== MTX2 Metaxin-2 in Homo sapiens [O75431] (entries 1 to 279 of 837) ==

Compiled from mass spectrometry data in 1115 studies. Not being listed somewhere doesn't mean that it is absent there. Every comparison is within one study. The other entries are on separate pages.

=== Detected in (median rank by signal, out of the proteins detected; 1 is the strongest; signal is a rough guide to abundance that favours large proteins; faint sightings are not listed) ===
• OV231 cells: rank 410 of 7200 (1 study)
• bile duct: rank 340 of 4600 (1 study)
• Huh7 cells (Homo sapiens with Poliovirus): rank 210 of 1800 (1 study)
• right ventricle myocardium: rank 270 of 2600 (1 study)
• interventricular septum: rank 400 of 5400 (1 study)
• left ventricle myocardium: rank 300 of 2700 (3 studies, 200 to 640)
• Huh7 cells (Homo sapiens with Dengue virus): rank 270 of 1800 (1 study)
• left ventricle: rank 480 of 5000 (5 studies, 360 to 760)
• PEO1 cells: rank 540 of 6300 (1 study)
• induced hepatocytes: rank 560 of 5900 (1 study)
• Huh7 cells (Homo sapiens with Zika virus): rank 330 of 1800 (1 study)
• HEK293T cells (Homo sapiens with Severe acute respiratory syndrome coronavirus 2): rank 560 of 5200 (1 study)
• left atrium: rank 570 of 5300 (1 study)
• NCI-H660 cells: rank 820 of 9500 (1 study)
• occipital artery: rank 550 of 4200 (1 study)
• neurons: rank 690 of 5800 (1 study)
• double-positive cells: rank 720 of 5800 (1 study)
• heart: rank 520 of 2800 (5 studies, 450 to 1500)
• right atrium: rank 750 of 5200 (2 studies, 590 to 910)
• OV81.2 cells: rank 880 of 7200 (1 study)
• Huh7 xenograft tumor (Homo sapiens with Mus musculus): rank 730 of 4400 (1 study)
• type 2 skeletal muscle fibers: rank 480 of 1900 (1 study)
• LN-18 cells: rank 540 of 2300 (1 study)
• OVCAR-8 cells: rank 920 of 6000 (3 studies, 730 to 3000)
• intestinal epithelial cell monolayers: rank 900 of 5500 (1 study)
• temporal artery: rank 780 of 4200 (1 study)
• cardiac organoids: rank 880 of 5200 (2 studies, 720 to 1000)
• thyroid: rank 570 of 2200 (1 study)
• circulating osteoprogenitor cells: rank 660 of 2900 (1 study)
• type 1 skeletal muscle fibers: rank 540 of 1900 (1 study)
• temporal cortex: rank 860 of 4800 (2 studies, 840 to 890)
• myocardium: rank 660 of 2800 (1 study)
• right atrial appendage: rank 790 of 3900 (1 study)
• SK-MEL-239 cells: rank 860 of 4700 (1 study)
• adrenal gland: rank 1000 of 6300 (3 studies, 540 to 1600)
• retinal pigment epithelium: rank 1100 of 7100 (1 study)
• PSN1 cells: rank 1200 of 8900 (1 study)
• RH36 cells: rank 870 of 4300 (1 study)
• kidney cortex: rank 920 of 4600 (2 studies, 800 to 1000)
• A549 cells (Homo sapiens with Human adenovirus C serotype 5): rank 1100 of 5600 (1 study)
• MEL202 R625G-DEG cells: rank 1300 of 7900 (1 study)
• Merkel cell carcinoma xenograft tumor (Homo sapiens with Mus musculus): rank 1500 of 11000 (1 study)
• blastocyst: rank 1100 of 5800 (1 study)
• 2-cell embryo: rank 1100 of 6100 (1 study)
• neural progenitor cells: rank 1200 of 6500 (4 studies, 390 to 3300)
• iPSC-derived skeletal muscle cells: rank 500 of 1200 (1 study)
• iPSC-derived cardiomyocytes: rank 1200 of 6000 (7 studies, 350 to 2200)
• BT12 cells: rank 720 of 2400 (1 study)
• adipose-derived stem cells: rank 830 of 3100 (1 study)
• patient-derived tumoroids: rank 1200 of 6600 (1 study)
• heart left ventricle: rank 860 of 3100 (5 studies, 410 to 1500)
• muscle-tendon tissue: rank 850 of 3000 (1 study)
• A431 cells: rank 1200 of 6200 (4 studies, 820 to 2300)
• SCaBER cells: rank 1100 of 5400 (1 study)
• kidney: rank 860 of 3100 (6 studies, 560 to 2300)
• cerebellar cortex: rank 600 of 1500 (1 study)
• proximal tubular epithelial cells: rank 1200 of 6400 (1 study)
• hippocampal graft (Homo sapiens with Mus musculus): rank 1400 of 7600 (1 study)
• limbal epithelial stem cells: rank 1000 of 4100 (1 study)
• H1975 cells: rank 870 of 3000 (1 study)
• cultured adipocytes: rank 1200 of 6000 (1 study)
• skeletal muscle fibers: rank 740 of 2200 (7 studies, 360 to 1700)
• HMC3 cells: rank 1400 of 8100 (2 studies, 1300 to 1600)
• SK-N-BE(2)-C cells: rank 1100 of 4700 (1 study)
• AMO-1 cells: rank 1200 of 5300 (1 study)
• HMy2.C1R cells: rank 1400 of 7700 (1 study)
• OVCAR-3 cells: rank 1400 of 7300 (3 studies, 500 to 2100)
• skin organoid epidermis: rank 1400 of 7100 (1 study)
• frontal cortex: rank 1000 of 3700 (5 studies, 680 to 3000)
• germinal vesicle oocytes: rank 1300 of 6000 (1 study)
• A549 cells (Homo sapiens with Influenza B virus): rank 1200 of 5300 (1 study)
• soleus muscle: rank 1200 of 4700 (2 studies, 930 to 1400)
• H441 cells: rank 1500 of 7600 (3 studies, 960 to 2100)
• MNT-1 cells: rank 1300 of 5800 (2 studies, 920 to 1700)
• VCaP cells: rank 1400 of 6300 (2 studies, 1200 to 1500)
• IMR-90 cells: rank 1500 of 7500 (1 study)
• synovial fibroblasts: rank 1300 of 6000 (1 study)
• prostate tumor orthograft (Homo sapiens with Mus musculus): rank 950 of 3000 (1 study)
• organotypic epidermis: rank 1400 of 6700 (1 study)
• premotor cortex: rank 1100 of 3700 (1 study)
• RCC4 cells: rank 1400 of 6300 (1 study)
• left atrial appendage: rank 840 of 2200 (1 study)
• skeletal muscle: rank 830 of 2100 (16 studies, middle half 660 to 1300)
• amniotic fluid cells: rank 940 of 2700 (1 study)
• iPSC-derived macrophages: rank 1300 of 5300 (3 studies, 1300 to 1700)
• lung adenocarcinoma cells: rank 1500 of 7100 (2 studies, 960 to 2100)
• parietal cortex: rank 1100 of 3700 (1 study)
• Flp-In T-REx 293 cells: rank 1700 of 8300 (1 study)
• SK-N-SH cells (Homo sapiens with Japanese encephalitis virus): rank 1000 of 3200 (1 study)
• SK-N-SH cells: rank 1100 of 3300 (1 study)
• iPSC-derived cardiac cells: rank 1500 of 6800 (1 study)
• brain: rank 1300 of 4900 (4 studies, 1200 to 1400)
• SK-N-SH cells (Homo sapiens with West Nile virus): rank 1100 of 3200 (1 study)
• myospheres: rank 930 of 2500 (1 study)
• stem cell-derived islets: rank 1300 of 4700 (1 study)
• cultured cancer cells: rank 1700 of 8300 (1 study)
• embryonic stem cells: rank 1600 of 7200 (5 studies, 920 to 4000)
• induced pluripotent stem cells: rank 1600 of 7200 (17 studies, middle half 1400 to 2100)
• RD cells: rank 1700 of 7700 (2 studies, 1500 to 1800)
• induced neurons: rank 1400 of 5900 (5 studies, 1100 to 1600)
• teratoma: rank 1100 of 3400 (1 study)
• Huh-7 Lunet cells: rank 990 of 2700 (1 study)
• HEK293 Flp-In cells: rank 1800 of 8400 (1 study)
• N/TERT-1 keratinocytes: rank 1600 of 6900 (1 study)
• diffuse intrinsic pontine glioma cells: rank 1000 of 2600 (1 study)
• ChiPS4 cells: rank 1200 of 3900 (1 study)
• HepaRG cells: rank 940 of 2300 (2 studies, 730 to 1200)
• enteroids: rank 1600 of 6300 (1 study)
• cerebellum: rank 1200 of 3700 (5 studies, 860 to 2100)
• naive pluripotent stem cells: rank 1300 of 4300 (1 study)
• occipital cortex: rank 1200 of 3800 (1 study)
• NB4 cells: rank 1400 of 4900 (2 studies, 1200 to 1600)
• olfactory bulb: rank 1000 of 2700 (1 study)
• adipocytes: rank 1200 of 3700 (2 studies, 1100 to 1300)
• HEL92.1.7 cells: rank 1500 of 5800 (1 study)
• Huh7 cells (Homo sapiens with SARS coronavirus): rank 1600 of 6500 (1 study)
• NUGC-4 cells: rank 970 of 2300 (1 study)
• A549-ACE2 cells: rank 1500 of 5400 (2 studies, 1300 to 1700)
• pancreatic duct-like organoids: rank 1500 of 5200 (2 studies, 1100 to 1800)
• temporal lobe: rank 1200 of 3800 (1 study)
• acute myeloid leukemia cells: rank 1300 of 4300 (1 study)
• iPS cells: rank 1300 of 3800 (4 studies, 1000 to 2400)
• high-grade glioma: rank 1400 of 4600 (1 study)
• iPSC-derived myoblasts: rank 1600 of 5700 (1 study)
• BE(2)-C cells: rank 1500 of 5400 (2 studies, 1200 to 1900)
• HL-60 cells: rank 1500 of 5400 (5 studies, 1100 to 3400)
• LGG275 astrocytoma cells: rank 1500 of 5300 (1 study)
• hepatocytes: rank 1400 of 4300 (6 studies, 1100 to 1900)
• SH-SY5Y cells: rank 1800 of 7300 (14 studies, middle half 1300 to 2900)
• A549-ACE2 cells (Homo sapiens with Severe acute respiratory syndrome coronavirus 2): rank 1500 of 5400 (2 studies, 1300 to 1800)
• SKM-1 cells: rank 1600 of 6000 (1 study)
• sperm: rank 1400 of 4500 (6 studies, 1000 to 2700)
• paraganglioma: rank 1200 of 3500 (1 study)
• 1411H cells: rank 960 of 2100 (1 study)
• colon cancer cells: rank 1600 of 6100 (1 study)
• ReN-derived astrocytes: rank 1000 of 2300 (1 study)
• iPSC-derived neurons: rank 1700 of 6800 (6 studies, 840 to 5600)
• HSMM-C3 cells: rank 1400 of 4100 (1 study)
• MEG-01 cells: rank 1800 of 7300 (2 studies, 1700 to 1900)
• Flp-In 293 cells: rank 1900 of 7700 (1 study)
• NCI-H23 cells: rank 1700 of 6100 (2 studies, 1400 to 1900)
• adrenal medulla: rank 1000 of 2400 (1 study)
• H460 cells: rank 1500 of 4800 (2 studies, 1000 to 1900)
• hepatic stellate cells: rank 1700 of 6400 (1 study)
• dentate gyrus: rank 1500 of 4900 (1 study)
• patient-derived glioblastoma cells: rank 1400 of 4100 (1 study)
• iPSC-derived midbrain progenitor cells: rank 1800 of 6700 (1 study)
• pancreatic ductal adenocarcinoma xenograft (Homo sapiens with Mus musculus): rank 1200 of 2800 (1 study)
• KM12 cells: rank 1600 of 5500 (2 studies, 1300 to 1900)
• T-ALL cells: rank 1900 of 7500 (1 study)
• H1792 cells: rank 1200 of 2900 (1 study)
• CD4+ T cells: rank 1900 of 7700 (2 studies, 1100 to 2700)
• iPSC-derived dopaminergic neurons: rank 2100 of 8800 (1 study)
• cardiac microtissue: rank 1300 of 3300 (1 study)
• kidney tubulointerstitium: rank 1800 of 6800 (1 study)
• SK-N-BE(2) cells (Homo sapiens with Human alphaherpesvirus 3): rank 1700 of 5600 (1 study)
• memory T cells: rank 1700 of 5500 (1 study)
• telencephalic organoids: rank 1700 of 5900 (1 study)
• bone marrow mesenchymal stromal cells: rank 1600 of 4800 (2 studies, 1500 to 1600)
• H1299 cells: rank 1900 of 7500 (2 studies, 1500 to 2400)
• low-grade serous ovarian cancer cells: rank 1300 of 3400 (1 study)
• glioblastoma primary cells: rank 1300 of 3200 (1 study)
• SK-HEP-1 cells: rank 1400 of 3600 (1 study)
• liver sinusoidal endothelial cells: rank 1900 of 6800 (1 study)
• SW620 cells: rank 1800 of 6500 (5 studies, 930 to 2900)
• MKN45 cells: rank 1100 of 2400 (1 study)
• LUHMES cells: rank 1600 of 4700 (2 studies, 840 to 2300)
• cortical organoids: rank 1600 of 4900 (3 studies, 1500 to 2200)
• SK-MEL-28 cells: rank 1900 of 7000 (2 studies, 1800 to 2000)
• JeKo-1 cells: rank 1700 of 5500 (1 study)
• leukemic stem/progenitor cells: rank 2000 of 7800 (1 study)
• peripheral blood AML blasts: rank 1700 of 5500 (1 study)
• SD-1 cells: rank 1700 of 5700 (1 study)
• WM239A cells: rank 1900 of 7200 (1 study)
• imBMEP-A cells: rank 1400 of 3500 (1 study)
• gastric cancer cell lines: rank 2000 of 7500 (1 study)
• LS180 cells: rank 2400 of 11000 (1 study)
• naive T cells: rank 1700 of 5400 (1 study)
• granulosa cells: rank 1500 of 4000 (4 studies, 1100 to 1800)
• neural stem cells: rank 2100 of 8400 (2 studies, 1700 to 2500)
• subcutaneous adipose tissue: rank 1500 of 3900 (3 studies, 1200 to 3500)
• anterior lens capsule: rank 1700 of 5500 (1 study)
• Calu-3 cells: rank 2000 of 7400 (2 studies, 1700 to 2300)
• LPS141 cells: rank 1900 of 6600 (1 study)
• cerebral cortex: rank 1700 of 5500 (5 studies, 1100 to 3500)
• ACH-3P cells: rank 1200 of 2600 (1 study)
• prostate cancer organoids: rank 2000 of 7100 (1 study)
• SUM159PT cells: rank 1700 of 5600 (4 studies, 1300 to 3100)
• U-87 MG cells: rank 1700 of 5200 (4 studies, 1100 to 2200)
• PLB-985 cells: rank 1800 of 5900 (1 study)
• cholangiocytes: rank 2000 of 7500 (1 study)
• Huh7 cells: rank 2000 of 7000 (12 studies, middle half 1000 to 2400)
• brown adipocytes: rank 1300 of 3100 (1 study)
• H1944 cells: rank 1200 of 2700 (1 study)
• 451Lu cells: rank 1500 of 4000 (1 study)
• PL-21 cells: rank 1800 of 5700 (1 study)
• alveolar type 2 epithelial cells: rank 1200 of 2600 (1 study)
• T-REx-293 cells: rank 2000 of 7100 (2 studies, 1800 to 2200)
• pancreas: rank 1600 of 4500 (5 studies, 1600 to 2500)
• glioma stem cells: rank 2200 of 8500 (2 studies, 2100 to 2300)
• RS4;11 cells: rank 1800 of 5800 (1 study)
• peripheral blood leukemia cells: rank 1800 of 5600 (3 studies, 1400 to 1900)
• 786-O cells: rank 960 of 1600 (1 study)
• MKL-1 cells (Homo sapiens with Merkel cell polyomavirus): rank 1500 of 3900 (1 study)
• Huh7 cells (Homo sapiens with Severe acute respiratory syndrome coronavirus 2): rank 1800 of 5900 (2 studies, 1700 to 1900)
• PC-3 cells: rank 1900 of 6400 (9 studies, middle half 1600 to 2300)
• SaOS-2 cells: rank 1800 of 5400 (2 studies, 1000 to 2500)
• SET-2 cells: rank 1900 of 5900 (1 study)
• ML-2 cells: rank 1800 of 5800 (1 study)
• Huh7 cells (Homo sapiens with MERS coronavirus): rank 2000 of 6900 (1 study)
• HepG2 cells: rank 1900 of 6400 (18 studies, middle half 1800 to 2500)
• hippocampus: rank 1600 of 4100 (4 studies, 1200 to 2100)
• MOLM-13 cells: rank 1800 of 5800 (3 studies, 1600 to 2900)
• KG-1 cells: rank 1900 of 6000 (1 study)
• endothelial colony forming cells: rank 2200 of 8300 (1 study)
• SK-N-BE(2) cells: rank 2000 of 6600 (2 studies, 1600 to 2300)
• H4 neuroglioma cells: rank 1400 of 3500 (1 study)
• Calu-3 cells (Homo sapiens with Severe acute respiratory syndrome coronavirus 2): rank 2100 of 7400 (4 studies, 1300 to 3100)
• A549 cells: rank 1900 of 6300 (28 studies, middle half 1600 to 2800)
• QH cells: rank 1500 of 3500 (1 study)
• Kasumi-1 cells: rank 1600 of 4500 (2 studies, 1600 to 1700)
• placenta: rank 1200 of 2500 (1 study)
• MUTZ-3 cells: rank 1600 of 4200 (1 study)
• LM2 cells: rank 2100 of 7400 (1 study)
• liver: rank 1700 of 4800 (16 studies, middle half 1500 to 2400)
• hepatocyte spheroids: rank 1400 of 3200 (3 studies, 1100 to 2100)
• 293T cells (Homo sapiens with Severe acute respiratory syndrome coronavirus 2): rank 2200 of 7600 (1 study)
• A549-ACE2 cells (Homo sapiens with Severe acute respiratory syndrome-related coronavirus): rank 1900 of 5700 (1 study)
• MM6 cells: rank 1900 of 5900 (1 study)
• LNCaP cells: rank 1800 of 5000 (8 studies, middle half 1300 to 1900)
• DKFZ-BT66 cells: rank 1900 of 5700 (1 study)
• platelets: rank 1500 of 3500 (3 studies, 600 to 2600)
• HT-29 cells: rank 2200 of 7500 (5 studies, 640 to 3600)
• microglia: rank 2100 of 7200 (1 study)
• visceral adipose tissue: rank 1200 of 2400 (2 studies, 1200 to 1300)
• NCI-H1975 cells: rank 2200 of 7900 (1 study)
• BT40 cells: rank 1700 of 4600 (1 study)
• C3A cells: rank 1500 of 3400 (1 study)
• Ishikawa cells: rank 1600 of 3900 (1 study)
• KM12C cells: rank 2100 of 6800 (1 study)
• SK-MEL-2 cells: rank 2000 of 6600 (1 study)
• NCI-H2030 cells: rank 1900 of 5600 (2 studies, 1700 to 2100)
• bronchial epithelial cells (Homo sapiens with Severe acute respiratory syndrome-related coronavirus): rank 1900 of 5400 (1 study)
• ovarian tumor: rank 2200 of 7300 (3 studies, 1800 to 2500)
• ERα-CALUX cells: rank 1700 of 4700 (1 study)
• HAP1 cells: rank 2100 of 7000 (10 studies, middle half 1700 to 2300)
• prostate cancer cells: rank 2300 of 8400 (2 studies, 2000 to 2600)
• Tig120 fibroblasts: rank 1500 of 3500 (1 study)
• 293T cells: rank 1900 of 5400 (2 studies, 1700 to 2100)
• sensorimotor cortex: rank 1400 of 3200 (1 study)
• Huh1 cells: rank 2000 of 5900 (2 studies, 1900 to 2000)
• iPSC-derived endothelial cells: rank 2100 of 6700 (1 study)
• SIG-M5 cells: rank 2000 of 5800 (1 study)
• A549 cells (Homo sapiens with Influenza A virus): rank 2200 of 7100 (4 studies, 1600 to 2700)
• Ewing sarcoma xenograft tumors (Homo sapiens with Mus musculus): rank 1900 of 5600 (1 study)
• frontal lobe: rank 1400 of 3000 (1 study)
• bone marrow stromal stem cells: rank 1600 of 3700 (1 study)
• EBC-1 cells: rank 1800 of 5000 (2 studies, 1500 to 2100)
• HK-2 cells: rank 1800 of 4600 (2 studies, 1200 to 2300)
• Ewing sarcoma cells: rank 2200 of 7300 (1 study)
• iPSC-derived midbrain dopaminergic neurons: rank 2100 of 6800 (2 studies, 1100 to 3100)
• 143B cells: rank 1700 of 4500 (1 study)
• HEK293 cells: rank 2000 of 6000 (45 studies, middle half 1200 to 2500)
• bronchial epithelial cells: rank 1800 of 4600 (2 studies, 1700 to 1800)
• colorectal cancer organoids: rank 2100 of 6200 (3 studies, 1000 to 2100)
• iPSC-derived podocytes: rank 1500 of 3400 (1 study)
• AsPC-1 cells: rank 2100 of 6700 (1 study)
• EOL-1 cells: rank 2000 of 5900 (1 study)
• THP-1 cells (Homo sapiens with Semliki Forest virus): rank 1800 of 4900 (1 study)
• UT-7 cells: rank 2000 of 5900 (1 study)
• glioblastoma stem cells: rank 1400 of 2900 (2 studies, 1100 to 1800)
• mobilized peripheral blood CD34+ cells: rank 2400 of 8300 (1 study)
• triple-negative breast cancer cells: rank 1300 of 2300 (1 study)
• cerebral organoids: rank 2200 of 6800 (5 studies, 1400 to 2600)
• HEK293T cells: rank 2000 of 5700 (36 studies, middle half 1400 to 3000)
• blood outgrowth endothelial cells: rank 2400 of 8300 (1 study)
• OCI-AML2 cells: rank 1900 of 5200 (2 studies, 1600 to 2200)
• Capan-2 cells: rank 1600 of 3600 (2 studies, 1400 to 1700)
• liver spheroids: rank 2000 of 5900 (1 study)